SCO3079 (Putative thiolase) in Streptomyces coelicolor

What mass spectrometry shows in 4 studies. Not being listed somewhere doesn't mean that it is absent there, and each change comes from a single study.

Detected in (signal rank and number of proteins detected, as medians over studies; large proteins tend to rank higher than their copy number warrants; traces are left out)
- cultured cells [#600 of 1900 (4 studies, 430 to 830)]

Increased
- mycelium of Streptomyces coelicolor M1152 from batch fermentations; 65 h vs 33 h after inoculation (after vs before phosphate depletion): 1.8× (n=3)
- Streptomyces coelicolor colonies grown on SFM agar; strain 2H1I vs wild type: 1.6× (n=3)